**psmb5 (Proteasome subunit beta) in Xenopus tropicalis**

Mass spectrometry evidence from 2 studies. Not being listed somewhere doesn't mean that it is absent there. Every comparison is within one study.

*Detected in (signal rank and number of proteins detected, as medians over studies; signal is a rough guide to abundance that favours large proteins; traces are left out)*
- embryo | rank 240 of 1900 (1 study)
- toe tip | rank 940 of 2300 (1 study)
- toe tip with claw | rank 1300 of 2100 (1 study)
- back skin | rank 1300 of 2100 (1 study)

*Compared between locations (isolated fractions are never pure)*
- Xenopus tropicalis; clawless outer toe tips vs back skin: 2.3× higher (n=3)